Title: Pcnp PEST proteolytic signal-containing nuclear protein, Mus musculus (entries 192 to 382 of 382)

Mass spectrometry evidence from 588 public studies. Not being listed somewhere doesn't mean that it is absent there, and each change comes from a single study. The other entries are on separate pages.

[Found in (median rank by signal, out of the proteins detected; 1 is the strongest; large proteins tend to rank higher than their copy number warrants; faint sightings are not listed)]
- lung tumor-derived cells	#1300 of 2000 (1 study)
- monocytic MDSCs	#1200 of 1900 (1 study)
- blood myeloid cells	#2200 of 6000 (1 study)
- cerebral cortex	#2300 of 6500 (10 studies, middle half 1400 to 3000)
- circle of Willis	#1800 of 4000 (1 study)
- epididymal white adipose tissue	#2300 of 6200 (3 studies, 2000 to 2300)
- aorta	#1900 of 4400 (3 studies, 940 to 2400)
- reticulocytes	#1300 of 2000 (1 study)
- embryo head	#2500 of 7400 (1 study)
- ovary	#2400 of 6900 (2 studies, 1300 to 3600)
- IMG microglial cells	#2600 of 7700 (2 studies, 1600 to 3500)
- lung fibroblasts	#2500 of 7100 (1 study)
- kidney tubules	#2300 of 6100 (2 studies)
- alveolar type 2 cells	#1800 of 3700 (1 study)
- prefrontal cortex	#2200 of 5600 (4 studies, 1200 to 2400)
- lens fiber cells	#1400 of 2300 (1 study)
- colon epithelial cells	#2200 of 5800 (4 studies, 1400 to 4100)
- muscle-tendon junction	#1700 of 3400 (1 study)
- liver	#2200 of 5300 (57 studies, middle half 1600 to 2700)
- kidney	#2300 of 5900 (9 studies, middle half 1600 to 3200)
- ventral tegmental area	#1700 of 3200 (1 study)
- heart	#2100 of 4600 (17 studies, middle half 1700 to 2500)
- dorsal root ganglion	#2800 of 7900 (3 studies, 1700 to 3200)
- right ventricle	#2200 of 5100 (1 study)
- Hoxb8-derived macrophages	#2200 of 5100 (2 studies, 2000 to 2400)
- cerebrospinal fluid	#1500 of 2200 (1 study)
- visceral adipose tissue	#2500 of 6300 (2 studies, 1500 to 3500)
- astrocytes	#2500 of 6200 (1 study)
- hepatoma cells	#2900 of 8600 (1 study)
- NCU10K cells	#1900 of 3600 (1 study)
- thalamus	#3000 of 8800 (1 study)
- spermatogonia	#2500 of 5900 (2 studies, 1200 to 3800)
- cortical neurons (Mus musculus with West Nile virus)	#2300 of 4800 (1 study)
- retinal progenitor cells	#2200 of 4700 (1 study)
- hippocampus	#2400 of 5300 (24 studies, middle half 1800 to 2900)
- peripheral nerve	#1800 of 2900 (1 study)
- corpus callosum	#2400 of 5100 (2 studies, 1100 to 3600)
- left ventricle	#2400 of 5100 (2 studies, 2100 to 2600)
- spinal cord	#2000 of 3500 (3 studies, 1500 to 3100)
- cortico-hippocampal neurons	#2100 of 3800 (1 study)
- KP-1 cells	#2000 of 3600 (1 study)
- thoracic aorta	#3000 of 7900 (1 study)
- proximal colon	#2600 of 5900 (1 study)
- heart left ventricle	#2200 of 4200 (1 study)
- skeletal muscle	#2100 of 3800 (7 studies, 1100 to 2900)
- C2C12 cells	#2900 of 7200 (1 study)
- distal colon	#2600 of 6000 (1 study)
- iKras PDAC cells	#2500 of 5100 (1 study)
- peritoneal mast cells	#2400 of 4700 (1 study)
- colon (Mus musculus with Citrobacter rodentium)	#2400 of 4700 (1 study)
- forepaw	#2000 of 3500 (1 study)
- sciatic nerve	#2800 of 6400 (5 studies, 1500 to 3500)
- reprogrammed hepatocytes	#2200 of 3800 (1 study)
- Hoxb8 progenitor cells	#2400 of 4800 (1 study)
- midbrain	#2500 of 5100 (1 study)
- granulosa cells	#2000 of 3200 (1 study)
- full-grown oocytes	#2200 of 3800 (2 studies, 2100 to 2300)
- soleus muscle	#2400 of 4500 (4 studies, 1200 to 2600)
- Purkinje cells	#1800 of 2600 (1 study)
- Y1 cells	#2100 of 3400 (1 study)
- hypothalamus	#2800 of 6200 (6 studies, 1400 to 4000)
- dentate gyrus	#2200 of 3800 (2 studies, 1800 to 2700)
- cortex	#3000 of 6700 (1 study)
- gastrocnemius muscle	#2500 of 4700 (2 studies, 2100 to 2900)
- liver-recruited macrophages	#2500 of 4600 (1 study)
- ileum	#2900 of 6100 (1 study)
- muscle	#2200 of 3500 (2 studies, 2000 to 2400)
- spermatocytes	#3100 of 7000 (1 study)
- striatum	#2800 of 5700 (7 studies, 2500 to 3800)
- brown adipose tissue	#2700 of 5300 (5 studies, 2200 to 3000)
- jejunum	#3100 of 6700 (2 studies, 1900 to 4300)
- quadriceps muscle	#2500 of 4200 (2 studies, 1500 to 3400)
- cardiomyocytes	#2900 of 5800 (2 studies, 2100 to 3800)
- hippocampal graft (Homo sapiens with Mus musculus)	#3400 of 7600 (1 study)
- adipose tissue	#3100 of 6500 (1 study)
- nucleus accumbens	#2900 of 5400 (1 study)
- activated CD4+ T cells	#2800 of 4800 (1 study)
- colon epithelium (Mus musculus with Citrobacter rodentium)	#3300 of 6300 (1 study)
- subcutaneous adipose tissue	#3400 of 6200 (2 studies, 2400 to 4300)
- calvarial osteoblasts	#3000 of 4800 (1 study)
- pericytes	#3100 of 5000 (1 study)
- T-cell blasts	#2800 of 4100 (1 study)
- intestinal epithelial cells	#3900 of 7300 (1 study)
- NSC-34 cells	#4400 of 6300 (1 study)
- mammary xenograft tumor (Homo sapiens with Mus musculus)	#5600 of 8100 (1 study)

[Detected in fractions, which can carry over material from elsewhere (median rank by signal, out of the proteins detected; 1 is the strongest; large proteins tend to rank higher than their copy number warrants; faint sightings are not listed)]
- embryonic stem cells, acid-extracted histones	#190 of 1200 (1 study)
- embryonic fibroblasts, chromatin gradient fraction 2	#260 of 1900 (1 study)
- iKras PDAC cells, OOPS organic phase	#320 of 2600 (1 study)
- bone marrow-derived macrophages, phagosomes	#320 of 2100 (1 study)
- cytotoxic T cells, culture medium	#280 of 1000 (1 study)
- bone marrow, cytoplasm	#840 of 7300 (1 study)
- bone marrow-derived dendritic cells, phagosomes	#530 of 2300 (1 study)
- mesothelial cells, cytosol	#720 of 4200 (1 study)
- early differentiated embryonic stem cells, chromatin	#770 of 4200 (1 study)
- cancer-associated fibroblasts, culture medium	#700 of 3400 (1 study)
- stem cells, chromatin	#840 of 4300 (1 study)
- retina outer nuclear layer, outer nuclear layer	#730 of 3200 (1 study)
- embryonic stem cells, chromatin	#810 of 3900 (4 studies, 740 to 840)
- small intestinal epithelial cells, cytosol	#930 of 4900 (1 study)
- frontal cortex, synaptosomes	#740 of 3000 (1 study)
- RAW264.7 cells, phagosomes	#710 of 2800 (1 study)
- embryonic stem cells, nucleus	#1200 of 6700 (1 study)
- MH-S cells, extracellular vesicles	#930 of 4300 (1 study)
- epiblast stem cells, chromatin	#990 of 4000 (1 study)
- bone marrow neutrophils, neutrophil extracellular traps	#1100 of 4600 (1 study)
- bone marrow, membranes	#1500 of 8500 (1 study)
- inferior colliculus, synaptosome-enriched P2 fraction	#1100 of 4700 (1 study)
- bone marrow neutrophils, neutrophil extracellular traps (Mus musculus with SFTS virus)	#1200 of 4200 (1 study)
- pluripotent stem cells, chromatin	#1600 of 5600 (1 study)
- C2C12 cells, cytoplasm	#2100 of 6900 (1 study)
- kidney, nuclear extract	#2100 of 7200 (1 study)
- brain microvessels, microvascular fragments	#2500 of 9100 (1 study)

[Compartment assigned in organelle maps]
- cytoplasm (UniProt gives nucleus)	liver

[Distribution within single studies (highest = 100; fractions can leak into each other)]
- spleen 100, cerebellum 57, lung 52, liver 51, down to skeletal muscle 28
- thymus 100, spleen 37, lung 18
- microglia 100, cultured microglia 25, BV-2 cells 13
- small intestine 100, brain 85, kidney 79, skeletal muscle 70, down to spleen 35

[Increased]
- 50 uM H2O2 for 12 h vs untreated [mouse 661W photoreceptor-derived cells]: 1.7x (n=3)
- trametinib plus nintedanib (3 days) vs untreated [secreted proteins in concentrated culture supernatant of mouse 9091 pancreatic cancer cells]: 3.3x (n=3)
- trametinib plus nintedanib (7 days) vs untreated [secreted proteins in concentrated culture supernatant of mouse 9091 pancreatic cancer cells]: 2.9x (n=3)
- LmnaG609G/G609G progeria (Mmp13+/+) vs wild type [aortic arch of 10-week-old mice (formalin-fixed, paraffin-embedded)]: 1.5x (n=5)
- high-fat diet vs normal chow diet [interscapular brown adipose tissue of mice]: 1.5x (n=4)
- Emc3 knockout vs floxed control [brown adipose tissue of mice]: 3.8x (n=3)
- medium from Atg7 knockout adipocytes vs medium from wild type adipocytes, both on high-fat diet [medium conditioned for 24 h by gonadal white adipose tissue adipocytes from high-fat-diet-fed mice]: 1.6x (n=4)
- LPS (24 h) vs untreated, in wild type cells [immortalized adult-derived mouse microglial (IMG) cells]: 2.8x (n=3)
- LPS (24 h) vs untreated, in Kdm5b knockout cells [immortalized adult-derived mouse microglial (IMG) cells]: 1.6x (n=3)
- wild-type Citrobacter rodentium infection vs uninfected [intestinal epithelial cells isolated from the colon of mice]: 1.3x (n=2)
- ischemia-reperfusion injury vs sham, both on control diet [kidney of male mice]: 1.5x (n=3)
- hepatocyte Tsc1 knockout vs wild type [livers of adult female mice after 24 h fasting]: 1.3x (n=4)
- hepatocyte Tsc1 knockout with RagA GTP vs wild type [livers of adult female mice after 24 h fasting]: 1.3x (n=4)
- hepatocyte-specific Atg7 knockout vs control [cytoplasmic fraction of livers from 3-month-old C57BL/6 mice]: 10x
- hepatocyte Atg7 knockout with p62 S351A vs control [cytoplasmic fraction of livers from 3-month-old C57BL/6 mice]: 9.7x
- Neisseria OMVs (50 µg/mL, 24 h) vs PBS [mouse macrophages in culture]: 1.6x (n=3)
- 4F mini-oocytes (day 21) vs in vivo fully grown oocytes [oocyte-like cells (mini-oocytes) induced in culture from mouse embryonic stem cells vs fully grown oocytes collected from ovaries of mice]: 2.2x (n=3)
- Pkp2 conditional knockout vs control [right ventricle of mice]: 1.3x (n=5)
- chronic hypoxia vs standard chow diet (normoxia) [right ventricle of adult mice]: 3.3x (n=4)
- early diplotene vs late pachytene spermatocytes [sorted male germ cells from mouse testis]: 1.7x (n=3)

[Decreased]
- low-quality vs standard-quality feeder layer, medium at 16 h [conditioned medium of lethally irradiated mouse 3T3-J2 fibroblast feeder cells]: 2.7x (n=3)
- methyl beta-cyclodextrin (6 h) vs vehicle [membrane fraction of bone marrow cells from INR leukemic mice cultured ex vivo]: 2x (n=3)
- methyl beta-cyclodextrin (24 h) vs vehicle [membrane fraction of bone marrow cells from INR leukemic mice cultured ex vivo]: 1.6x (n=3)
- NMDA-induced chemical LTD vs untreated [primary cortical neurons cultured from E16.5 C57BL/6 mouse embryos]: 1.8x (n=4)
- Beng50 vs untreated, wild-type cells [cultured mouse cells with wild-type ZNG1]: 1.8x (n=4)
- CYLD-deficient vs wild-type, day 3 of reprogramming [mouse embryonic fibroblasts and early iPSC colonies during reprogramming with Yamanaka factors]: 2.4x (n=3)
- CYLD-deficient vs wild-type, day 4 of reprogramming [mouse embryonic fibroblasts and early iPSC colonies during reprogramming with Yamanaka factors]: 2.5x (n=3)
- cardiac-specific Cox10 knockout vs wild type [heart of young mice]: 1.4x (n=5)
- day 4 neutrophils vs day 0 progenitors, control cells [neutrophils differentiated from mouse Hoxb8 cells for 4 days vs mouse Hoxb8 cell-derived progenitors, before differentiation]: 1.9x (n=3)
- 4 weeks vs 1 week of age [kidney of C57BL/6J mice]: 1.8x (n=10)
- ischemia-reperfusion injury vs sham, both on methionine-deprived diet [kidney of male mice]: 2.3x (n=3)
- postnatal day 1 vs embryonic day 15.5, wild type [whole lenses of postnatal day 1 C57BL/6J mice vs whole lenses of embryonic day 15.5 C57BL/6J mice]: 1.5x (n=3)
- p62 T352A knock-in vs p62 wild type, both with hepatocyte Atg7 knockout [cytoplasmic fraction of livers from 3-month-old C57BL/6 mice]: 5.4x
- 32 °C vs 37 °C, both in 350 mOsm/l medium [quiescent primary lung fibroblasts from mice, grown to confluence in culture]: 1.5x (n=2)
- cycloheximide vs control [mouse NIH/3T3 fibroblasts]: 2.9x (n=4)
- postnatal day 15 vs day 10 [oocytes isolated from mouse ovaries]: 1.7x (n=6)
- beta-cell Vps41 knockout vs floxed control [pancreatic islets of female mice]: 1.5x (n=3)
- 24 h 2D culture of primary hepatocytes vs whole liver [primary hepatocytes isolated from liver of adult male C57BL/6NTac mice and 2D-cultured vs liver of adult male C57BL/6NTac mice]: 3.7x (n=8)
- rd10 retinal degeneration vs wild type, both dark-reared [retina of dark-reared C57BL/6J mice at about postnatal day 37]: 1.5x (n=4)
- dietary restriction vs ad libitum feeding [small intestinal crypts of young mice]: 1.8x (n=4)
- zygotene vs leptotene spermatocytes [sorted male germ cells from mouse testis]: 1.6x (n=3)

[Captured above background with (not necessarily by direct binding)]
- RHEB BioID pull-down vs luciferase BioID control [BioID streptavidin pull-downs from cultured mouse cortical neurons]: 2.1x (n=3)
- MECP2 BioID pull-down vs luciferase BioID control [BioID streptavidin pull-downs from cultured mouse cortical neurons]: 3.6x (n=3)
- EdU pulse vs DMSO control, harvested immediately [streptavidin pull-downs of EdU-labelled DNA-bound proteins from murine polyomavirus-infected C57 mouse embryonic fibroblasts]: quantified only in Pulse EdU (n=5)
- Morc3-3xFLAG pull-down vs untagged control pull-down [anti-FLAG pull-downs from crosslinked chromatin of mouse embryonic stem cells]: quantified only in Morc3-FLAG (n=3)
- wild-type Morc3-3xFLAG rescue pull-down vs untagged control pull-down [anti-FLAG pull-downs from crosslinked chromatin of mouse embryonic stem cells]: quantified only in Morc3 wt rescue (n=3)
- mTurbo-RBM7 (10 min biotin) vs untagged cells (10 min biotin) [streptavidin pull-downs from mouse embryonic stem cells]: quantified only in RBM7 10 min (n=3)
- MCM2-TurboID pull-down vs control [streptavidin pull-downs of biotinylated proteins from S-phase synchronized mouse NIH3T3 cells]: 44x (n=2)
- POLE3-TurboID pull-down vs control [streptavidin pull-downs of biotinylated proteins from S-phase synchronized mouse NIH3T3 cells]: 42x (n=2)
- POLE4-TurboID pull-down vs control [streptavidin pull-downs of biotinylated proteins from S-phase synchronized mouse NIH3T3 cells]: 14x (n=2)
- Biotin-pd7SK pull-down vs scrambled Biotin-scr control [streptavidin pull-downs with biotinylated RNA oligonucleotides from lysate of mouse NSC-34 cells]: 2.7x (n=3)

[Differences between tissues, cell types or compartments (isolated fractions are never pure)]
- isolated brain endothelial cells vs full brain tissue [Mus musculus]: 1.9x higher (n=4)
- GFP-positive interneurons vs GFP-negative cells, both from sham mice [Mus musculus]: 1.7x lower (n=6)
- GFP-positive interneurons vs GFP-negative cells, both sham [Mus musculus]: 3x lower (n=6)
- kidney vs liver, ZT4 [Mus musculus nuclear extract]: 1.6x higher (n=3)
- kidney vs liver, ZT7 [Mus musculus nuclear extract]: 1.6x higher (n=3)
- lung vs liver, ZT7 [Mus musculus nuclear extract]: 1.5x higher (n=3)
- outer nuclear layer vs photoreceptor segments, in control mice [Mus musculus]: 4.1x higher (n=6)
- telencephalon vs cerebellum [Mus musculus]: 1.3x lower (n=4)
- tendon vs central muscle [soleus muscle of mice, dissected into parts]: 3.7x lower (n=4)
- thymus vs spleen [Mus musculus]: 2.3x higher (n=3)

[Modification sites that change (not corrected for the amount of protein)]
- S142 phosphorylation (Q6P8I4): dexamethasone vs untreated, both insulin-stimulated [mouse 3T3-L1 adipocytes differentiated in culture]: 4.7x higher (n=4)
- S147 phosphorylation (Q6P8I4): quizartinib (24 h) vs untreated [mouse Ba/F3 cells expressing FLT3-ITD with the insertion in the juxtamembrane domain]: 2.3x higher (n=4)
- S147 phosphorylation (Q6P8I4): high KCl (56 mM, 5 min) vs low KCl (5.6 mM, 5 min) [cultured hippocampal neurons from mouse embryos (DIV21)]: 1.4x higher (n=4)
- S147 phosphorylation (Q6P8I4): 32 °C vs 37 °C, both in 350 mOsm/l medium [quiescent primary lung fibroblasts from mice, grown to confluence in culture]: 2.4x lower (n=2)
- S84 phosphorylation (Q6P8I4): high KCl (56 mM, 5 min) vs low KCl (5.6 mM, 5 min) [cultured hippocampal neurons from mouse embryos (DIV21)]: 2.3x higher (n=4)
- S87 phosphorylation (Q6P8I4): norepinephrine (30 min) vs untreated [isolated pancreatic islets of mice]: 2.3x lower (n=3)
- T139 phosphorylation (Q6P8I4): BCNU and auranofin (2 h) vs untreated, both stimulated with insulin [3T3-L1 adipocytes differentiated in culture from fibroblasts]: 2.8x higher (n=4)
- T139 phosphorylation (Q6P8I4): insulin (100 nM, 10 min) vs no insulin, in control cells [mouse 3T3-L1 adipocytes differentiated in culture]: 1.6x higher (n=6)
- T139 phosphorylation (Q6P8I4): insulin (100 nM, 10 min) vs no insulin, in dexamethasone-treated cells [mouse 3T3-L1 adipocytes differentiated in culture]: 1.8x higher (n=4)
- T139 phosphorylation (Q6P8I4): insulin (100 nM, 10 min) vs no insulin, in MPQ-treated cells [mouse 3T3-L1 adipocytes differentiated in culture]: 1.9x higher (n=4)
- T139 phosphorylation (Q6P8I4): insulin (100 nM, 10 min) vs no insulin, in antimycin A-treated cells [mouse 3T3-L1 adipocytes differentiated in culture]: 1.6x higher (n=4); this study has 2 more such comparisons
- T139 phosphorylation (Q8WW12): 4OHT induction of cRAF-ErT2 (2 h) vs non-induced, both with DMSO [Erk1-knockout, Erk2-null mouse embryonic stem cells expressing analogue-sensitive Erk2 Q103A and inducible cRAF-ErT2]: 1.6x higher (n=3)
- T139 phosphorylation (Q8WW12): 1-NM-PP1 vs DMSO pretreatment, both with 4OHT induction [Erk1-knockout, Erk2-null mouse embryonic stem cells expressing analogue-sensitive Erk2 Q103A and inducible cRAF-ErT2]: 1.3x lower (n=3)